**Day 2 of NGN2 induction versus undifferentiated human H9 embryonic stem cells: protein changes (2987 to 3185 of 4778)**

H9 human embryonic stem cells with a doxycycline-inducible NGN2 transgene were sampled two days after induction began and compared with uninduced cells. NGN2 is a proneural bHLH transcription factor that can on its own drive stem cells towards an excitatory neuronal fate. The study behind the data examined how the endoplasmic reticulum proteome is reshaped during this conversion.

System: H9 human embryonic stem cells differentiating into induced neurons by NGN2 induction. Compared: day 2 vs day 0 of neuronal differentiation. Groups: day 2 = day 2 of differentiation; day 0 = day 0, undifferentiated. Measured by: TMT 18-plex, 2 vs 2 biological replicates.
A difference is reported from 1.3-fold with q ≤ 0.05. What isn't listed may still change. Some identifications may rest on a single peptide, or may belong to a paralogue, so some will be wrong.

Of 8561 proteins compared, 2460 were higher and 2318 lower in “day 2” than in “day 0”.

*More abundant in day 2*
SLC23A2 [Q9UGH3] — 1.6-fold, 2/2 agree
PTPN4 [P29074] — 1.6-fold, 2/2 agree
FTO [Q9C0B1] — 1.6-fold, 2/2 agree
PPP4R4 [Q6NUP7] — 1.6-fold, 2/2 agree
JAGN1 [Q8N5M9] — 1.6-fold, 2/2 agree
SPIRE1 [Q08AE8] — 1.6-fold, 2/2 agree
MACF1 [Q9UPN3] — 1.6-fold, 2/2 agree
SORT1 [Q99523] — 1.6-fold, 2/2 agree
STRADB [Q9C0K7] — 1.6-fold, 2/2 agree
FGGY [Q96C11] — 1.6-fold, 2/2 agree
KBTBD7 [Q8WVZ9] — 1.6-fold, 2/2 agree
PEX5 [P50542] — 1.6-fold, 2/2 agree
PMVK [Q15126] — 1.6-fold, 2/2 agree
INPP5A [Q14642] — 1.6-fold, 2/2 agree
PNPLA4 [P41247] — 1.6-fold, 2/2 agree
PPP1R8 [Q12972] — 1.6-fold, 2/2 agree
MAP2K5 [Q13163] — 1.6-fold, 2/2 agree
HP1BP3 [Q5SSJ5] — 1.6-fold, 2/2 agree
GALC [P54803] — 1.6-fold, 2/2 agree
CDYL2 [Q8N8U2] — 1.6-fold, 2/2 agree
MYO10 [Q9HD67] — 1.6-fold, 2/2 agree
SNX15 [Q9NRS6] — 1.6-fold, 2/2 agree
ZNF618 [Q5T7W0] — 1.6-fold, 2/2 agree
ZC3H12C [Q9C0D7] — 1.6-fold, 2/2 agree
AADAT [Q8N5Z0] — 1.6-fold, 2/2 agree
PIGV [Q9NUD9] — 1.6-fold, 2/2 agree
MTX3 [Q5HYI7] — 1.6-fold, 2/2 agree
ASAP1 [Q9ULH1] — 1.6-fold, 2/2 agree
ABCD3 [P28288] — 1.6-fold, 2/2 agree
RNPEPL1 [Q9HAU8] — 1.6-fold, 2/2 agree
TRMT10A [Q8TBZ6] — 1.6-fold, 2/2 agree
WDR47 [O94967] — 1.6-fold, 2/2 agree
APBA1 [Q02410] — 1.6-fold, 2/2 agree
GOT1 [P17174] — 1.6-fold, 2/2 agree
RNF123 [Q5XPI4] — 1.6-fold, 2/2 agree
DGLUCY [Q7Z3D6] — 1.6-fold, 2/2 agree
GMFB [P60983] — 1.6-fold, 2/2 agree
PFDN5 [Q99471] — 1.6-fold, 2/2 agree
PARP4 [Q9UKK3] — 1.6-fold, 2/2 agree
CCNG1 [P51959] — 1.6-fold, 2/2 agree
GBF1 [Q92538] — 1.6-fold, 2/2 agree
PYROXD2 [Q8N2H3] — 1.6-fold, 2/2 agree
EFNA5 [P52803] — 1.6-fold, 2/2 agree
SRR [Q9GZT4] — 1.6-fold, 2/2 agree
KIF5B [P33176] — 1.6-fold, 2/2 agree
PSTPIP2 [Q9H939] — 1.6-fold, 2/2 agree
SNAPIN [O95295] — 1.6-fold, 2/2 agree
R3HCC1 [Q9Y3T6] — 1.6-fold, 2/2 agree
MBTPS1 [Q14703] — 1.6-fold, 2/2 agree
FLOT1 [O75955] — 1.6-fold, 2/2 agree
DCTN3 [O75935] — 1.6-fold, 2/2 agree
APOOL [Q6UXV4] — 1.6-fold, 2/2 agree
DCTD [P32321] — 1.6-fold, 2/2 agree
TMEM259 [Q4ZIN3] — 1.6-fold, 2/2 agree
SLC35F6 [Q8N357] — 1.6-fold, 2/2 agree
PLCL2 [Q9UPR0] — 1.6-fold, 2/2 agree
KANK2 [Q63ZY3] — 1.6-fold, 2/2 agree
TMED7 [Q9Y3B3] — 1.6-fold, 2/2 agree
PCK2 [Q16822] — 1.6-fold, 2/2 agree
ARB2A [Q8WUF8] — 1.6-fold, 2/2 agree
PTDSS2 [Q9BVG9] — 1.6-fold, 2/2 agree
DNAJB2 [P25686] — 1.6-fold, 2/2 agree
RRAGA [Q7L523] — 1.6-fold, 2/2 agree
ARPC1A [Q92747] — 1.6-fold, 2/2 agree
ADCK1 [Q86TW2] — 1.6-fold, 2/2 agree
RABEP1 [Q15276] — 1.6-fold, 2/2 agree
GARNL3 [Q5VVW2] — 1.6-fold, 2/2 agree
IFT80 [Q9P2H3] — 1.6-fold, 2/2 agree
STN1 [Q9H668] — 1.6-fold, 2/2 agree
MT-ND4 [P03905] — 1.6-fold, 2/2 agree
PRPF19 [Q9UMS4] — 1.6-fold, 2/2 agree
HDAC1 [Q13547] — 1.6-fold, 2/2 agree
PI4KB [Q9UBF8] — 1.6-fold, 2/2 agree
FLVCR2 [Q9UPI3] — 1.6-fold, 2/2 agree
SLFN11 [Q7Z7L1] — 1.6-fold, 2/2 agree
VPS54 [Q9P1Q0] — 1.6-fold, 2/2 agree
MT-CO3 [P00414] — 1.6-fold, 2/2 agree
HCN4 [Q9Y3Q4] — 1.6-fold, 2/2 agree
TBC1D8B [Q0IIM8] — 1.6-fold, 2/2 agree
C6orf89 [Q6UWU4] — 1.6-fold, 2/2 agree
CNPY3 [Q9BT09] — 1.6-fold, 2/2 agree
MTMR4 [Q9NYA4] — 1.6-fold, 2/2 agree
QDPR [P09417] — 1.6-fold, 2/2 agree
BCL2L11 [O43521] — 1.6-fold, 2/2 agree
MADD [Q8WXG6] — 1.6-fold, 2/2 agree
ZNF362 [Q5T0B9] — 1.6-fold, 2/2 agree
NADK2 [Q4G0N4] — 1.6-fold, 2/2 agree
TEAD1 [P28347] — 1.6-fold, 2/2 agree
PLXNA1 [Q9UIW2] — 1.6-fold, 2/2 agree
DOCK11 [Q5JSL3] — 1.6-fold, 2/2 agree
AKT2 [P31751] — 1.6-fold, 2/2 agree
ANKRD13B [Q86YJ7] — 1.6-fold, 2/2 agree
RAB11FIP1 [Q6WKZ4] — 1.6-fold, 2/2 agree
STK39 [Q9UEW8] — 1.6-fold, 2/2 agree
OTUD5 [Q96G74] — 1.6-fold, 2/2 agree
SNX4 [O95219] — 1.6-fold, 2/2 agree
ZNF654 [Q8IZM8] — 1.6-fold, 2/2 agree
SLC39A11 [Q8N1S5] — 1.6-fold, 2/2 agree
LCMT2 [O60294] — 1.6-fold, 2/2 agree
WDR17 [Q8IZU2] — 1.6-fold, 2/2 agree

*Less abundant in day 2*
PNMA6A [P0CW24] — 1.5-fold, 2/2 agree
BMS1 [Q14692] — 1.5-fold, 2/2 agree
PSMD14 [O00487] — 1.5-fold, 2/2 agree
PRDM10 [Q9NQV6] — 1.5-fold, 2/2 agree
HSPBP1 [Q9NZL4] — 1.5-fold, 2/2 agree
SPRY1 [O43609] — 1.5-fold, 2/2 agree
NDC1 [Q9BTX1] — 1.5-fold, 2/2 agree
MVD [P53602] — 1.5-fold, 2/2 agree
EDIL3 [O43854] — 1.5-fold, 2/2 agree
MGMT [P16455] — 1.5-fold, 2/2 agree
PIK3C2A [O00443] — 1.5-fold, 2/2 agree
SEMA4C [Q9C0C4] — 1.5-fold, 2/2 agree
THRAP3 [Q9Y2W1] — 1.5-fold, 2/2 agree
APEX2 [Q9UBZ4] — 1.5-fold, 2/2 agree
SCAF11 [Q99590] — 1.5-fold, 2/2 agree
ESYT1 [Q9BSJ8] — 1.5-fold, 2/2 agree
GRSF1 [Q12849] — 1.5-fold, 2/2 agree
MLLT11 [Q13015] — 1.5-fold, 2/2 agree
PSPH [P78330] — 1.5-fold, 2/2 agree
NME2 [P22392] — 1.5-fold, 2/2 agree
COP1 [Q8NHY2] — 1.5-fold, 2/2 agree
EXT1 [Q16394] — 1.5-fold, 2/2 agree
DPAGT1 [Q9H3H5] — 1.5-fold, 2/2 agree
RGL2 [O15211] — 1.5-fold, 2/2 agree
SLC7A6OS [Q96CW6] — 1.5-fold, 2/2 agree
A0A6Q8PHG4 (Tripartite motif-containing protein 2) — 1.5-fold, 2/2 agree
MAN2A1 [Q16706] — 1.5-fold, 2/2 agree
CSNK1A1 [P48729] — 1.5-fold, 2/2 agree
SIN3A [Q96ST3] — 1.5-fold, 2/2 agree
ZBTB9 [Q96C00] — 1.5-fold, 2/2 agree
SPICE1 [Q8N0Z3] — 1.5-fold, 2/2 agree
MAML3 [Q96JK9] — 1.5-fold, 2/2 agree
CEP135 [Q66GS9] — 1.5-fold, 2/2 agree
AAAS [Q9NRG9] — 1.5-fold, 2/2 agree
TOP1 [P11387] — 1.5-fold, 2/2 agree
SLC7A5 [Q01650] — 1.5-fold, 2/2 agree
NACA [E9PAV3] — 1.5-fold, 2/2 agree
ZBTB2 [Q8N680] — 1.5-fold, 2/2 agree
MTCL1 [Q9Y4B5] — 1.5-fold, 2/2 agree
RAN [P62826] — 1.5-fold, 2/2 agree
ZNF689 [Q96CS4] — 1.5-fold, 2/2 agree
EIF3G [O75821] — 1.5-fold, 2/2 agree
ANKRD27 [Q96NW4] — 1.5-fold, 2/2 agree
BOD1L1 [Q8NFC6] — 1.5-fold, 2/2 agree
NELL2 [Q99435] — 1.5-fold, 2/2 agree
ZMYM2 [Q9UBW7] — 1.5-fold, 2/2 agree
THEMIS2 [Q5TEJ8] — 1.5-fold, 2/2 agree
TMEM163 [Q8TC26] — 1.5-fold, 2/2 agree
IGSF1 [Q8N6C5] — 1.5-fold, 2/2 agree
NAMPT [P43490] — 1.5-fold, 2/2 agree
STYX [Q8WUJ0] — 1.5-fold, 2/2 agree
HOOK1 [Q9UJC3] — 1.5-fold, 2/2 agree
MYH14 [Q7Z406] — 1.5-fold, 2/2 agree
RB1CC1 [Q8TDY2] — 1.5-fold, 2/2 agree
DUSP9 [Q99956] — 1.5-fold, 2/2 agree
SAV1 [Q9H4B6] — 1.5-fold, 2/2 agree
CHD8 [Q9HCK8] — 1.5-fold, 2/2 agree
MAST1 [Q9Y2H9] — 1.5-fold, 2/2 agree
IPPK [Q9H8X2] — 1.5-fold, 2/2 agree
PLEKHG4B [Q96PX9] — 1.5-fold, 2/2 agree
CLNS1A [P54105] — 1.5-fold, 2/2 agree
EMSY [Q7Z589] — 1.5-fold, 2/2 agree
RDH14 [Q9HBH5] — 1.5-fold, 2/2 agree
NGDN [Q8NEJ9] — 1.5-fold, 2/2 agree
CEP192 [Q8TEP8] — 1.5-fold, 2/2 agree
GFPT1 [Q06210] — 1.5-fold, 2/2 agree
NSUN2 [Q08J23] — 1.5-fold, 2/2 agree
LDHA [P00338] — 1.5-fold, 2/2 agree
YBEY [P58557] — 1.5-fold, 2/2 agree
RIMKLB [Q9ULI2] — 1.5-fold, 2/2 agree
LARP1 [Q6PKG0] — 1.5-fold, 2/2 agree
CAPRIN1 [Q14444] — 1.5-fold, 2/2 agree
PIK3AP1 [Q6ZUJ8] — 1.5-fold, 2/2 agree
SYF2 [O95926] — 1.5-fold, 2/2 agree
G3BP1 [Q13283] — 1.5-fold, 2/2 agree
ZNF174 [Q15697] — 1.5-fold, 2/2 agree
UBXN2B [Q14CS0] — 1.5-fold, 2/2 agree
PLEKHA5 [Q9HAU0] — 1.5-fold, 2/2 agree
UPRT [Q96BW1] — 1.5-fold, 2/2 agree
PRPF31 [Q8WWY3] — 1.5-fold, 2/2 agree
HAUS1 [Q96CS2] — 1.5-fold, 2/2 agree
THOC6 [Q86W42] — 1.5-fold, 2/2 agree
RPS6KC1 [Q96S38] — 1.5-fold, 2/2 agree
GEMIN5 [Q8TEQ6] — 1.5-fold, 2/2 agree
ZNFX1 [Q9P2E3] — 1.5-fold, 2/2 agree
DOT1L [Q8TEK3] — 1.5-fold, 2/2 agree
ABCD4 [O14678] — 1.5-fold, 2/2 agree
PSMA5 [P28066] — 1.5-fold, 2/2 agree
STON2 [Q8WXE9] — 1.5-fold, 2/2 agree
NT5C2 [P49902] — 1.5-fold, 2/2 agree
CYC1 [P08574] — 1.5-fold, 2/2 agree
IRF6 [O14896] — 1.5-fold, 2/2 agree
CNOT8 [Q9UFF9] — 1.5-fold, 2/2 agree
TXNL4A [P83876] — 1.5-fold, 2/2 agree
PGGHG [Q32M88] — 1.5-fold, 2/2 agree
MGAT4B [Q9UQ53] — 1.5-fold, 2/2 agree
RPS4X [P62701] — 1.5-fold, 2/2 agree
ZNF770 [Q6IQ21] — 1.5-fold, 2/2 agree
OCIAD1 [Q9NX40] — 1.5-fold, 2/2 agree